**RAD23A (UV excision repair protein RAD23 homolog A) in Bos taurus [A3KMV2]**

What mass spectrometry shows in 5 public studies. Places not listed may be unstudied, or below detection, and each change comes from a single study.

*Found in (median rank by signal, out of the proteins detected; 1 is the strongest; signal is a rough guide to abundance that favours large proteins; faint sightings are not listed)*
• vitreous humor — no. 480 of 1200 (1 study)
• kidney — no. 1500 of 5200 (1 study)
• arcuate nucleus — no. 2100 of 4300 (1 study)
• MDBK cells (Bos taurus with Caprine alphaherpesvirus 1) — no. 2000 of 3100 (1 study)
• MDBK cells — no. 2100 of 3100 (1 study)
• submandibular gland — no. 2100 of 3100 (1 study)